Homo sapiens UBE2M, NEDD8-conjugating enzyme Ubc12 [P61081] (entries 1 to 252 of 1009)

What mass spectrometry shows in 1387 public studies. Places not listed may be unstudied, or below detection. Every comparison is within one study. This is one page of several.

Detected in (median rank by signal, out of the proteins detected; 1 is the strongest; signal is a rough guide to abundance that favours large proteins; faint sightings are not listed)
- CaOV3 cells | no. 130 of 5000 (1 study)
- IMR-90 cells | no. 230 of 7500 (1 study)
- Flp-In 293 cells | no. 240 of 7700 (1 study)
- MFM223 and MDA-MB-231 cells | no. 270 of 6900 (1 study)
- QBI-293 cells | no. 270 of 7000 (1 study)
- medulloblastoma tumor | no. 330 of 8300 (1 study)
- Flp-In T-REx 293 cells | no. 340 of 8300 (1 study)
- HEK293 Flp-In cells | no. 360 of 8400 (1 study)
- lymphoma cell lines | no. 390 of 9100 (1 study)
- OPM-2 cells | no. 380 of 8100 (1 study)
- iPSC-derived dopaminergic neurons | no. 400 of 8800 (1 study)
- KCNR cells | no. 420 of 8700 (1 study)
- carotid atherosclerotic plaque | no. 320 of 4400 (1 study)
- Merkel cell carcinoma xenograft tumor (Homo sapiens with Mus musculus) | no. 500 of 11000 (1 study)
- NCI-H660 cells | no. 500 of 9500 (1 study)
- LP-1 cells | no. 470 of 8100 (1 study)
- IGROV1 cells | no. 380 of 5200 (1 study)
- MAST109 cells | no. 500 of 8700 (1 study)
- SK-MEL-2 cells | no. 440 of 6600 (1 study)
- OVSAHO cells | no. 390 of 5000 (1 study)
- BLM cells | no. 490 of 7700 (1 study)
- ES-2 cells | no. 400 of 4800 (1 study)
- SK-MEL-147 cells | no. 520 of 8000 (1 study)
- iPSC-derived midbrain dopaminergic neurons | no. 490 of 6800 (2 studies, 420 to 560)
- KM12SM cells | no. 500 of 6700 (1 study)
- Mast97 cells | no. 570 of 8700 (1 study)
- HEL cells | no. 460 of 5500 (1 study)
- OMM2.5 cells | no. 360 of 3400 (1 study)
- KURAMOCHI cells | no. 450 of 5100 (1 study)
- LX-2 cells | no. 550 of 7300 (2 studies, 380 to 720)
- Panc-1 cells | no. 480 of 5600 (8 studies, middle half 420 to 580)
- blood | no. 380 of 3400 (1 study)
- BEAS-2B cells | no. 470 of 5100 (2 studies)
- 293T cells (Homo sapiens with Severe acute respiratory syndrome coronavirus 2) | no. 570 of 7600 (1 study)
- KM12C cells | no. 550 of 6800 (1 study)
- microglia | no. 570 of 7200 (1 study)
- PC-3 cells | no. 540 of 6400 (9 studies, middle half 530 to 770)
- SH-SY5Y cells | no. 580 of 7100 (15 studies, middle half 460 to 720)
- LPS141 cells | no. 560 of 6600 (1 study)
- DAOY cells | no. 550 of 5900 (2 studies, 540 to 560)
- stem cell-derived islets | no. 490 of 4700 (1 study)
- BE(2)-C cells | no. 620 of 7400 (1 study)
- MD55A3 cells | no. 630 of 7700 (1 study)
- neural stem cells | no. 660 of 8400 (2 studies, 580 to 750)
- leukemic stem/progenitor cells | no. 640 of 7800 (1 study)
- 1321N1 cells | no. 760 of 11000 (1 study)
- A375R cells | no. 550 of 5600 (1 study)
- HEK293 cells | no. 530 of 5300 (54 studies, middle half 390 to 650)
- SK-N-SH cells (Homo sapiens with Severe acute respiratory syndrome coronavirus 2) | no. 500 of 4600 (1 study)
- neuroepithelial stem cells | no. 420 of 3200 (1 study)
- WM239A cells | no. 640 of 7200 (1 study)
- 2-cell embryo | no. 590 of 6100 (1 study)
- JHOC-5 cells | no. 630 of 6900 (2 studies, 450 to 810)
- PC-3 and PC-3M cells | no. 390 of 2600 (1 study)
- brain endothelial cells | no. 710 of 8500 (1 study)
- NIH:OVCAR-3 cells | no. 540 of 4900 (1 study)
- AGS cells | no. 560 of 5300 (3 studies, 530 to 730)
- A2780 cells | no. 600 of 6100 (4 studies, 300 to 680)
- A375 cells | no. 580 of 5600 (16 studies, middle half 440 to 790)
- intermediate monocytes | no. 500 of 4100 (1 study)
- kidney tubules | no. 550 of 5000 (1 study)
- OCI-AML2 cells | no. 570 of 5200 (2 studies, 380 to 760)
- RPMI-8226 cells | no. 550 of 4900 (3 studies, 450 to 1100)
- medulloblastoma | no. 700 of 7700 (2 studies, 310 to 1100)
- mobilized peripheral blood CD34+ cells | no. 730 of 8300 (1 study)
- MEG-01 cells | no. 690 of 7300 (2 studies, 420 to 960)
- NCI-H23 cells | no. 600 of 5400 (2 studies, 320 to 880)
- prostate cancer cells | no. 680 of 7100 (3 studies, 430 to 2600)
- H1299 cells | no. 700 of 7300 (3 studies, 450 to 820)
- SK-N-BE(2)-C cells | no. 560 of 4700 (1 study)
- luminal progenitor cells | no. 630 of 5800 (1 study)
- EA.hy926 cells | no. 730 of 7900 (2 studies, 660 to 800)
- HEK293T cells | no. 570 of 4700 (50 studies, middle half 450 to 850)
- T-ALL cells | no. 720 of 7500 (1 study)
- lung endothelial cells | no. 770 of 8500 (1 study)
- H441 cells | no. 740 of 7700 (2 studies, 720 to 750)
- MOLM-13 cells | no. 640 of 5800 (3 studies, 510 to 810)
- U-87 MG cells | no. 610 of 5200 (4 studies, 540 to 1100)
- SaOS-2 cells | no. 620 of 5400 (2 studies, 450 to 790)
- RERF-LC-KJ cells | no. 480 of 3300 (1 study)
- iPSC-derived midbrain progenitor cells | no. 690 of 6700 (1 study)
- SNU-C5 cells (Homo sapiens with Escherichia coli) | no. 810 of 9100 (1 study)
- motor cortex | no. 470 of 3000 (1 study)
- differentiated neurons | no. 480 of 3200 (1 study)
- MM6 cells | no. 660 of 5900 (1 study)
- H1975 cells | no. 470 of 3000 (1 study)
- H460 cells | no. 590 of 4800 (2 studies, 460 to 730)
- germinal vesicle oocytes | no. 670 of 6000 (1 study)
- 1BR3-hTERT cells | no. 750 of 7400 (1 study)
- HMEC-1 cells | no. 500 of 3300 (1 study)
- RMG-1 cells | no. 440 of 2500 (1 study)
- SNU-C5 cells | no. 780 of 8000 (1 study)
- kidney endothelial cells | no. 810 of 8500 (1 study)
- MV4-11 cells | no. 700 of 6300 (6 studies, 330 to 840)
- HEL92.1.7 cells | no. 670 of 5800 (1 study)
- epithelial cells | no. 470 of 2900 (1 study)
- 22Rv1 cells | no. 630 of 5100 (9 studies, middle half 410 to 740)
- Expi293F cells | no. 520 of 3400 (1 study)
- UT-7 cells | no. 690 of 5900 (1 study)
- SW480 cells | no. 720 of 6500 (9 studies, middle half 370 to 780)
- differentiated neural progenitor cells | no. 690 of 5900 (1 study)
- induced neurons | no. 700 of 5900 (5 studies, 550 to 3500)
- occipital cortex | no. 570 of 3800 (1 study)
- lung adenocarcinoma cells | no. 690 of 5600 (3 studies, 590 to 850)
- MelJuSo cells | no. 660 of 5000 (2 studies, 510 to 810)
- parietal cortex | no. 570 of 3700 (1 study)
- medulla oblongata | no. 510 of 2900 (1 study)
- substantia nigra | no. 670 of 5000 (2 studies, 630 to 700)
- blood outgrowth endothelial cells | no. 860 of 8300 (1 study)
- 293T cells | no. 690 of 5400 (2 studies, 590 to 790)
- COR-L24 cells | no. 870 of 8500 (1 study)
- temporal lobe | no. 580 of 3800 (1 study)
- OECM-1 cells | no. 780 of 6700 (1 study)
- temporal cortex | no. 660 of 4800 (2 studies, 500 to 810)
- SET-2 cells | no. 730 of 5900 (1 study)
- Mono-Mac-6 cells | no. 740 of 6000 (1 study)
- liver endothelial cells | no. 890 of 8400 (1 study)
- T-REx-293 cells | no. 820 of 7100 (2 studies, 690 to 940)
- iPSC-derived neurons | no. 800 of 6800 (6 studies, 610 to 2200)
- PLB-985 cells | no. 750 of 5900 (1 study)
- cardiac endothelial cells | no. 900 of 8400 (1 study)
- HMy2.C1R cells | no. 860 of 7700 (1 study)
- A549 cells | no. 770 of 6200 (31 studies, middle half 620 to 950)
- Ishikawa cells | no. 720 of 5400 (2 studies, 700 to 740)
- gastric cancer cell lines | no. 850 of 7500 (1 study)
- trophectoderm-like cells | no. 920 of 8600 (1 study)
- PSN1 cells | no. 940 of 8900 (1 study)
- CHME3 cells | no. 610 of 3800 (1 study)
- LS180 cells | no. 1000 of 11000 (1 study)
- HT-1080 cells | no. 710 of 5000 (5 studies, 470 to 760)
- VCaP cells | no. 790 of 6300 (2 studies, 760 to 820)
- A431 cells | no. 790 of 6200 (4 studies, 430 to 1500)
- HEK293T cells (Homo sapiens with Human immunodeficiency virus 2) | no. 290 of 820 (1 study)
- SW1463 cells | no. 940 of 8600 (1 study)
- TT cells | no. 910 of 8100 (1 study)
- AC16 cells | no. 820 of 6500 (2 studies, 800 to 830)
- glioma stem cells | no. 850 of 7000 (3 studies, 620 to 1700)
- cholangiocytes | no. 880 of 7500 (1 study)
- DU145 cells | no. 810 of 6200 (2 studies, 760 to 860)
- jejunal enteroids | no. 850 of 6700 (1 study)
- iPSC-derived cardiomyocyte differentiation culture | no. 690 of 4400 (1 study)
- A549 cells (Homo sapiens with Simian adenovirus Y25 with Severe acute respiratory syndrome coronavirus 2) | no. 830 of 6400 (1 study)
- JSQ-3 cells | no. 600 of 3300 (1 study)
- RS4;11 cells | no. 810 of 5800 (1 study)
- CHLA-266 cells | no. 560 of 2700 (1 study)
- HT-29 cells | no. 900 of 7100 (6 studies, 570 to 1700)
- SK-MEL-28 cells | no. 890 of 7000 (2 studies, 850 to 930)
- EOL-1 cells | no. 820 of 5900 (1 study)
- K562 cells | no. 840 of 5900 (23 studies, middle half 730 to 990)
- low-grade serous ovarian carcinoma cell lines | no. 810 of 5500 (1 study)
- U251 cells | no. 810 of 5400 (3 studies, 670 to 890)
- brain organoids (Homo sapiens with Oropouche virus) | no. 800 of 5200 (1 study)
- OV81.2 cells | no. 940 of 7200 (1 study)
- CD8+ CAR-T cells | no. 890 of 6400 (1 study)
- skin organoid epidermis | no. 940 of 7100 (1 study)
- LNCaP cells | no. 790 of 5000 (8 studies, middle half 540 to 1000)
- CD4+ CAR-T cells | no. 800 of 5100 (1 study)
- Huh7 xenograft tumor (Homo sapiens with Mus musculus) | no. 750 of 4400 (1 study)
- MM.1S cells | no. 850 of 5600 (8 studies, middle half 670 to 1100)
- EBC-1 cells | no. 800 of 5000 (2 studies, 790 to 800)
- patient-derived glioblastoma cells | no. 720 of 4100 (1 study)
- U1 cells (Homo sapiens with Human immunodeficiency virus 1) | no. 910 of 6400 (1 study)
- LS174T cells | no. 780 of 4700 (2 studies, 710 to 860)
- cultured adipocytes | no. 890 of 6000 (1 study)
- MKL-1 cells (Homo sapiens with Merkel cell polyomavirus) | no. 720 of 3900 (1 study)
- Kasumi-1 cells | no. 770 of 4500 (3 studies, 580 to 800)
- imBMEP-A cells | no. 680 of 3500 (1 study)
- iPSC-derived neural cells | no. 1100 of 8300 (1 study)
- HUVEC-CS cells | no. 900 of 5900 (1 study)
- pericytes (Homo sapiens with Human immunodeficiency virus 1 with Severe acute respiratory syndrome coronavirus 2) | no. 940 of 6500 (1 study)
- SUM159PT cells | no. 880 of 5600 (5 studies, 180 to 1700)
- MCF7 cells | no. 790 of 4600 (33 studies, middle half 650 to 1200)
- HEK293A cells | no. 780 of 4400 (1 study)
- HCT-15 cells | no. 900 of 5900 (2 studies, 690 to 1100)
- HL-60 cells | no. 800 of 4600 (6 studies, 280 to 2100)
- A549-ACE2 cells | no. 890 of 5700 (3 studies, 740 to 1200)
- pancreatic stellate cells | no. 610 of 2600 (2 studies, 560 to 660)
- astrocytes | no. 750 of 4000 (3 studies, 730 to 1600)
- hESC-derived organoids | no. 1000 of 7200 (1 study)
- OCI-AML3 cells | no. 790 of 4300 (3 studies, 550 to 840)
- neural progenitor cells | no. 820 of 4700 (4 studies, 460 to 890)
- head and neck squamous cell carcinoma tumor | no. 1200 of 9200 (1 study)
- Huh-7 Lunet cells | no. 630 of 2700 (1 study)
- Ewing sarcoma cells | no. 1000 of 7300 (1 study)
- EGI-1 cells | no. 920 of 5800 (1 study)
- blood serum | no. 440 of 1300 (1 study)
- OSU-CLL cells | no. 350 of 840 (1 study)
- SiHa cells (Homo sapiens with Human papillomavirus type 16) | no. 760 of 3900 (1 study)
- U937 cells | no. 890 of 5400 (6 studies, 590 to 1400)
- pericytes (Homo sapiens with Severe acute respiratory syndrome coronavirus 2) | no. 990 of 6500 (1 study)
- SIG-M5 cells | no. 940 of 5800 (1 study)
- NALM-6 cells | no. 1100 of 8100 (1 study)
- LN-229 cells | no. 660 of 2900 (1 study)
- HK-2 cells (Homo sapiens with Severe acute respiratory syndrome coronavirus 2) | no. 810 of 4300 (1 study)
- LNCaP AI cells | no. 1000 of 6700 (1 study)
- KG-1 cells | no. 960 of 6000 (1 study)
- PANC-1 and stellate cell co-culture | no. 580 of 2200 (1 study)
- frontal cortex | no. 750 of 3700 (5 studies, 600 to 1500)
- SW620 cells | no. 1000 of 6500 (5 studies, 510 to 1200)
- ME-1 cells | no. 940 of 5800 (1 study)
- Huh7 cells | no. 1000 of 7000 (12 studies, middle half 750 to 1200)
- cartilage chondrocytes | no. 690 of 3100 (1 study)
- HEK293T cells (Homo sapiens with Human immunodeficiency virus 1) | no. 350 of 800 (1 study)
- RKO cells | no. 910 of 5200 (9 studies, middle half 790 to 950)
- NB4 cells | no. 880 of 4900 (2 studies, 840 to 920)
- MDA-MB-415 cells | no. 800 of 4000 (1 study)
- NCI-H2030 cells | no. 940 of 5600 (2 studies, 570 to 1300)
- A549 cells (Homo sapiens with Influenza B virus) | no. 920 of 5300 (1 study)
- endothelial colony forming cells | no. 1200 of 8300 (1 study)
- A549-ACE2 cells (Homo sapiens with Severe acute respiratory syndrome-related coronavirus) | no. 960 of 5700 (1 study)
- GAMG cells | no. 1100 of 7000 (2 studies, 660 to 1500)
- PL-21 cells | no. 960 of 5700 (1 study)
- dermal microvascular endothelial cells | no. 1000 of 6700 (2 studies, 800 to 1300)
- MIA PaCa-2 cells | no. 920 of 5100 (13 studies, middle half 880 to 1000)
- A431/CCKBR cells | no. 760 of 3500 (1 study)
- H4 neuroglioma cells | no. 760 of 3500 (1 study)
- SK-OV-3 cells | no. 810 of 3900 (5 studies, 440 to 930)
- middle temporal gyrus | no. 740 of 3200 (1 study)
- THP-1 cells | no. 870 of 4400 (20 studies, middle half 630 to 990)
- intrahepatic cholangiocarcinoma cell lines | no. 680 of 2700 (1 study)
- sensorimotor cortex | no. 740 of 3200 (1 study)
- OCI-AML5 cells | no. 1000 of 5900 (1 study)
- endometrial organoids | no. 430 of 1100 (1 study)
- WaGa cells (Homo sapiens with Merkel cell polyomavirus) | no. 850 of 4200 (1 study)
- brain | no. 900 of 4700 (5 studies, 440 to 1600)
- IMR-32 cells | no. 740 of 3200 (1 study)
- NCI-H1975 cells | no. 980 of 5500 (2 studies, 660 to 1300)
- induced pluripotent stem cells | no. 1100 of 7000 (20 studies, middle half 840 to 1700)
- pericytes | no. 1100 of 6500 (1 study)
- HCT116 cells | no. 950 of 5100 (34 studies, middle half 800 to 1200)
- SCC61 cells | no. 760 of 3300 (1 study)
- glioblastoma cells | no. 950 of 5000 (6 studies, 750 to 1100)
- MCF7 and T47D cells | no. 1200 of 7400 (1 study)
- LUHMES cells | no. 920 of 4700 (2 studies, 700 to 1200)
- blastocyst | no. 1000 of 5800 (1 study)
- iPSC-derived endothelial cells | no. 1100 of 6700 (1 study)
- MDA-MB-231 cells | no. 890 of 4300 (38 studies, middle half 590 to 1100)
- exocrine pancreas | no. 1000 of 5800 (2 studies, 890 to 1200)
- fibroblasts (Homo sapiens with human cytomegalovirus) | no. 1100 of 6600 (1 study)
- seminal plasma | no. 380 of 780 (1 study)
- intervertebral disc | no. 500 of 1400 (1 study)
- white matter | no. 810 of 3600 (3 studies, 800 to 1600)
- LN-18 cells | no. 640 of 2300 (1 study)
- pluripotent stem cells | no. 1000 of 5600 (1 study)
- jejunal enterocytes | no. 1100 of 6200 (1 study)
- skin mast cells | no. 740 of 2900 (1 study)
- tumor interstitial fluid | no. 650 of 2200 (1 study)
- jejunal mucosa | no. 1100 of 6400 (1 study)
- iPSC-derived astrocytes (Homo sapiens with JC polyomavirus) | no. 1200 of 7600 (1 study)
- Panc 10.05 cells | no. 1000 of 5500 (1 study)
- pancreatic ductal adenocarcinoma cells | no. 520 of 1400 (1 study)
- gingival fibroblasts (Homo sapiens with Human alphaherpesvirus 1) | no. 990 of 5200 (1 study)